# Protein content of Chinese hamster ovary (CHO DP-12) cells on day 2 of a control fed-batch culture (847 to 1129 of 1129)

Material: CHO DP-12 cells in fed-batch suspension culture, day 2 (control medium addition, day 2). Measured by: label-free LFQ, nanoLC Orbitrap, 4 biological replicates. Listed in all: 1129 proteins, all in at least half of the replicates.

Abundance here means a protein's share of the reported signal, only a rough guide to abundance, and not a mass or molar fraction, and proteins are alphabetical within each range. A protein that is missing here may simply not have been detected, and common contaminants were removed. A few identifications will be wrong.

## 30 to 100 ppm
Aasdhppt (L-aminoadipate-semialdehyde dehydrogenase-phosphopantetheinyl transferase); Acaa1a (3-ketoacyl-CoA thiolase B, peroxisomal); Aco1 (Cytoplasmic aconitate hydratase); Ago2 (Protein argonaute-2); Aifm1 (Apoptosis-inducing factor 1); Ap1g1 (AP-1 complex subunit gamma); Ap2b1 (AP complex subunit beta); Atxn2; Capn1; Carhsp1 (Calcium-regulated heat stable protein 1).
Cbx1 (Chromobox 1); Cc2d1b (Coiled-coil and C2 domain-containing protein 1B); Ccdc43 (Coiled-coil domain-containing protein 43); Cdk5 (Cell division protein kinase 5); CgPICR_001671; CgPICR_002253 (UFD1L); CgPICR_002730; CgPICR_003082 (ERP44); CgPICR_003390; CgPICR_004036.
CgPICR_004161; CgPICR_005909; CgPICR_006264; CgPICR_006709 (Oxysterol-binding protein); CgPICR_007229 (SH3 domain-binding glutamic acid-rich-like protein); CgPICR_007295; CgPICR_007506 (Elongator complex protein 3); CgPICR_008265 (TRMT5); CgPICR_008868; CgPICR_010034 (Structural maintenance of chromosomes protein).
CgPICR_010981; CgPICR_011592; CgPICR_011969 (EIF4A3); CgPICR_014623 (XYLB); CgPICR_014987 (Sulfurtransferase); CgPICR_015706 (EEA1); CgPICR_015984 (Terpene cyclase/mutase family member); CgPICR_016851 (Vesicle-fusing ATPase); CgPICR_016955 (Bifunctional coenzyme A synthase); CgPICR_017296 (AP complex subunit sigma).
CgPICR_018175 (CD2AP); CgPICR_018489 (SUMO-activating enzyme subunit 2); CgPICR_019938; CgPICR_019989 (Transcription initiation factor IIF subunit alpha); CgPICR_020554 (ACSF2); CgPICR_020968 (VASP); CgPICR_021131; Ciao1 (Probable cytosolic iron-sulfur protein assembly protein CIAO1); Cpped1 (Serine/threonine-protein phosphatase CPPED1); Crkl (Crk-like protein).
Cstf3 (Cleavage stimulation factor 77 kDa subunit); Cyb5r3 (NADH-cytochrome b5 reductase); Dctn4 (Dynactin subunit 4); Ddx46 (Putative ATP-dependent RNA helicase DDX46-like protein); Dkc1 (H/ACA ribonucleoprotein complex subunit DKC1); Drg1 (Developmentally-regulated GTP-binding protein 1); Eif2b1; Eif4ebp1 (Eukaryotic translation initiation factor 4E-binding protein 1); Erc1 (ELKS/RAB6-interacting/CAST family member 1); Ewsr1 (Uncharacterized protein).
Farsa (Phenylalanyl-tRNA synthetase alpha chain); Fhl2 (Four and a half LIM domains 2); Fip1l1 (Pre-mRNA 3-end-processing factor FIP1); Fnta (FNTA); FTSJ1 (Putative tRNA (cytidine(32)/guanosine(34)-2-O)-methyltransferase); Fuca1 (Alpha-L-fucosidase); Gja1 (Gap junction protein); Gnl1 (Guanine nucleotide-binding protein-like 1); Gnl3 (Guanine nucleotide-binding protein-like 3); Gsk3a (Glycogen synthase kinase-3 alpha-like protein).
Gsn (Gelsolin); Gyg (Glycogenin-1); H671_1g0448 (BRISC and BRCA1-A complex member 1-like protein); H671_1g2631 (Gamma-interferon-inducible lysosomal thiol reductase-like protein); H671_1g3423 (Peroxisomal carnitine O-octanoyltransferase isoform 1); H671_20914 (Calpain small subunit 1-like protein); H671_2g6905 (NADH dehydrogenase [ubiquinone] flavoprotein 2); H671_3g10023 (Mini-chromosome maintenance complex-binding protein); H671_3g10196 (1,5-anhydro-D-fructose reductase-like protein); H671_3g8635 (Elongation factor Tu GTP-binding domain-containing protein 1).
H671_3g8975 (Zinc finger protein); H671_4g11508 (Anaphase-promoting complex subunit 7); H671_4g12038 (Short-chain specific acyl-CoA dehydrogenase); H671_4g12635 (Beta-glucuronidase); H671_4g12806 (Coproporphyrinogen-III oxidase); H671_8g19531 (SET and MYND domain-containing protein 5); H671_xg20119 (UDP-N-acetylglucosamine--peptide N-acetylglucosaminyltransferase subunit); H671_xg20530 (E3 ubiquitin-protein ligase); I79_000452 (tRNA (adenine(58)-N(1))-methyltransferase non-catalytic subunit TRM6); I79_000864 (Lipoma-preferred partner).
I79_002163 (Poly(A)-specific ribonuclease PARN); I79_002879 (ADP-ribosylation factor GTPase-activating protein 2); I79_003072 (Peroxisomal 3,2-trans-enoyl-CoA isomerase); I79_003120 (RNA-binding protein 28); I79_003155 (Coatomer subunit gamma); I79_003524 (Autophagy-related protein 3); I79_003818 (RNA polymerase II-associated protein 1); I79_004104 (UDP-glucose:glycoprotein glucosyltransferase 1); I79_004459 (NF-kappa-B inhibitor-like protein 2); I79_004785 (Septin-9).
I79_004974 (Retrovirus-related Gag polyprotein); I79_005085 (Coatomer subunit epsilon); I79_005967 (Rho guanine nucleotide exchange factor 6); I79_007228 (Epidermal growth factor receptor kinase substrate 8); I79_008479 (Eukaryotic translation elongation factor 1 epsilon-1); I79_009070 (Putative ATP-dependent RNA helicase DDX27); I79_009102 (Tetratricopeptide repeat protein 27); I79_009621 (Ubiquilin-4); I79_010774 (RNA polymerase II-associated factor 1-like); I79_010838 (ribose-5-phosphate isomerase).
I79_012003 (Omega-amidase NIT2); I79_012331 (Clusterin); I79_013072 (Cold shock domain-containing protein E1); I79_014182 (Myosin-Ic); I79_014638 (SUMO-activating enzyme subunit 2); I79_014984 (Squamous cell carcinoma antigen recognized by T-cells 3); I79_015021 (Protein FAM21); I79_016283 (Pleckstrin-likey-like domain family B member 3); I79_016328 (Serine/threonine-protein phosphatase 4 regulatory subunit 1); I79_016611 (Peptidylprolyl isomerase).
I79_017193 (Propionyl-CoA carboxylase beta chain, mitochondrial); I79_017847 (U4/U6 small nuclear ribonucleoprotein Prp31); I79_017874 (Mixed lineage kinase domain-like protein); I79_017926 (Protein TSSC1); I79_018226 (Tubulin-specific chaperone D); I79_018582 (Hsc70-interacting protein); I79_018685 (Methylosome subunit pICln); I79_019099 (Fermitin family-like 2); I79_020042 (Multifunctional fusion protein); I79_021012 (Dynamin-1).
I79_021114 (Pre-mRNA-processing factor 6); I79_021853 (Pre-mRNA-processing factor 40-like A); I79_022697 (Protein unc-45-like A); I79_023969 (Putative D-tyrosyl-tRNA(Tyr) deacylase 2); I79_024686 (UPF0586 protein C9orf41-like); I79_024870 (RNA polymerase II-associated protein 3); I79_025397 (Uncharacterized protein); I79_025784 (Acyl-protein thioesterase 2); Idh3g (Isocitrate dehydrogenase [NAD] subunit, mitochondrial); ilk (Scaffold protein ILK).
Inppl1 (Phosphatidylinositol-3,4,5-trisphosphate 5-phosphatase 2-like protein); Klc1 (Kinesin light chain); Larp7 (La-related protein 7); Las1l (LAS1-like protein); Ldlr; Mapk14 (Mitogen-activated protein kinase); Mars2 (Methionyl-tRNA synthetase); Me2 (Malic enzyme); Metap1 (Methionine aminopeptidase); mKIAA1101 (Serine/threonine-protein kinase OSR1).
Mpp1; Mrps27 (Small ribosomal subunit protein mS27); Nckap1 (Nck-associated protein 1); Nt5c2 (Cytosolic purine 5-nucleotidase); PAICS (Phosphoribosylaminoimidazole carboxylase/phosphoribosylaminoimidazole succinocarboxamide synthetase); Paip1 (Polyadenylate-binding protein-interacting protein 1); Pbdc1 (Polysaccharide biosynthesis domain containing 1); Pck2 (PCK2); Pcyt1a; Plekho2 (Pleckstrin homology domain containing, family O member 2).
Pmpca; Pmpcb (Mitochondrial-processing peptidase subunit beta); Pold1 (DNA polymerase); Polr1a (DNA-directed RNA polymerase I subunit RPA1); Polr1d (DNA-directed RNA polymerases I and III subunit RPAC2); Ppfia1 (PPFIA1); Ppp2cb (Serine/threonine-protein phosphatase); Ppp2r5d (Serine/threonine-protein phosphatase 2A 56 kDa regulatory subunit); Ppp4r3a (SMEK homolog 1); Ppp6r3 (PPP6R3).
Prkci (Non-specific serine/threonine protein kinase); Psmb9 (Proteasome subunit beta); Ptk2 (Focal adhesion kinase 1); Rbms1 (RNA-binding motif, single-stranded-interacting protein 1); Rexo2 (Oligoribonuclease, mitochondrial); Rrp9 (U3 small nucleolar RNA-interacting protein 2); S100a10 (Protein S100-A10); Sap18 (Histone deacetylase complex subunit SAP18); Scyl1 (N-terminal kinase-like protein); Snw1 (SKIP_SNW domain-containing protein).
Snx9 (Sorting nexin); Sparc (SPARC); Srp72 (Signal recognition particle subunit SRP72); Tfip11 (Tuftelin-interacting protein 11); Uba3 (NEDD8-activating enzyme E1 catalytic subunit); Ube2m (NEDD8-conjugating enzyme Ubc12-like protein); Umps (Uridine 5'-monophosphate synthase); Usp9x (Putative ubiquitin carboxyl-terminal hydrolase FAF-X); Zpr1 (Zinc finger protein ZPR1).

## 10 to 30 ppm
Ada (Adenosine deaminase); Add1 (Alpha-adducin); Ahsa2 (Activator of 90 kDa heat shock protein ATPase-like 2); Ap2m1; Atp6v1f (V-type proton ATPase subunit F); AU015228 (General transcription factor IIE subunit 1); Cd44 (CD44 antigen); CgPICR_000308; CgPICR_000869; CgPICR_002889; CgPICR_004541 (DnaJ homolog subfamily C member 10); CgPICR_006087 (RPL7); CgPICR_006751 (TKFC); CgPICR_008984 (ASAH1); CgPICR_009754; CgPICR_012017 (UBE2O).
CgPICR_013643; CgPICR_014501 (NOTCH2NL); CgPICR_014773; CgPICR_014817 (Haloacid dehalogenase-like hydrolase domain-containing protein 1A); CgPICR_016634 (TP53-regulated inhibitor of apoptosis 1-like protein); CgPICR_016664; CgPICR_021359 (ETHE1); Chaf1b (Chromatin assembly factor 1 subunit B); Cul4a (Cullin-4A); D2hgdh (D-2-hydroxyglutarate dehydrogenase, mitochondrial); Dnaja3 (Putative dnaJ subfamily A member 3); Eif3m (Eukaryotic translation initiation factor 3 subunit M); Gcdh (Glutaryl-CoA dehydrogenase); Gnl3l (Guanine nucleotide-binding protein-like 3-like protein); H671_2g5605 (Brain acid soluble protein 1); H671_2g5683 (Peptidylprolyl isomerase domain and WD repeat-containing protein 1).
H671_3g8828 (Drebrin-like protein); H671_4g11687 (Protein SON-like protein); H671_4g12304 (KDEL motif-containing protein 2); H671_4g12678 (Microtubule-associated protein); H671_4g12895 (CAP-Gly domain-containing linker protein 2); H671_4g13289 (cAMP-dependent protein kinase type II-beta regulatory subunit-like protein); H671_8g19702 (Ubiquitin-protein ligase E3C); H671_xg20763 (Ubiquitin-like protein 4A-like protein); Hcfc1; Hmbs (Putative vacuolar protein sorting-associated protein 11 like protein); I79_000237 (Zinc finger CCCH domain-containing protein 18); I79_000928 (Small ribosomal subunit protein uS7m); I79_003040 (Dihydrolipoamide acetyltransferase component of pyruvate dehydrogenase complex); I79_003145 (Nuclear-interacting partner of ALK); I79_005199 (Sec1 family domain-containing protein 1); I79_006148 (2-oxoisovalerate dehydrogenase subunit beta, mitochondrial).
I79_006174 (Aminopeptidase); I79_007072 (Exportin-T); I79_007224 (Microsomal glutathione S-transferase 1); I79_007401 (L-fucose kinase); I79_007624 (Rho-associated protein kinase 2); I79_007983 (Protein misato-like 1); I79_009814 (Gamma-glutamylaminecyclotransferase); I79_012818 (Glycine cleavage system H protein, mitochondrial); I79_013014 (Small nuclear ribonucleoprotein E); I79_015294 (HEAT repeat-containing protein 1); I79_016036 (Sepiapterin reductase); I79_016319 (WAS protein family-like 1); I79_017470 (Selenocysteine lyase); I79_017867 (Prolyl endopeptidase); I79_018161 (Membrane-associated phosphatidylinositol transfer protein 1); I79_018339 (Xanthine dehydrogenase/oxidase).
I79_019467 (Methylcrotonoyl-CoA carboxylase subunit alpha, mitochondrial); I79_019614 (Myosin-XVIIIa); I79_020025 (RanBP-type and C3HC4-type zinc finger-containing protein 1); I79_023195 (Putative GTP-binding protein Parf); Lxn (Latexin); NAT10 (RNA cytidine acetyltransferase); Nudcd2 (NudC domain-containing protein 2); P3h1 (Prolyl 3-hydroxylase 1); Picalm (Phosphatidylinositol-binding clathrin assembly protein); Pycr2 (Pyrroline-5-carboxylate reductase); Rbm17 (Splicing factor 45); Rcc2 (Protein RCC2); Rnaseh2a (Ribonuclease); Rnf113a2 (RING finger protein 113A); Rnf114 (C2HC RNF-type domain-containing protein); SDHAF2 (Succinate dehydrogenase assembly factor 2, mitochondrial).
Srp68 (Signal recognition particle 68 kDa protein); Trove2 (60 kDa SS-A/Ro ribonucleoprotein); Tsen34 (tRNA-splicing endonuclease subunit Sen34); Ubr2 (E3 ubiquitin-protein ligase); Vps26b (VPS26 retromer complex component B); Vps4a (VPS4A); Wdr26 (WD repeat-containing protein 26).

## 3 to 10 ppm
Atp6v1c1 (V-type proton ATPase subunit C); H671_4g12028 (39S ribosomal protein L39); I79_001876 (Ribosome-binding protein 1); I79_004663 (Cytoplasmic dynein 1 heavy chain 1); I79_010972 (5-nucleotidase domain-containing protein 1); I79_014904 (Pre-rRNA-processing protein TSR1-like); Jmjd6 (Bifunctional arginine demethylase and lysyl-hydroxylase JMJD6).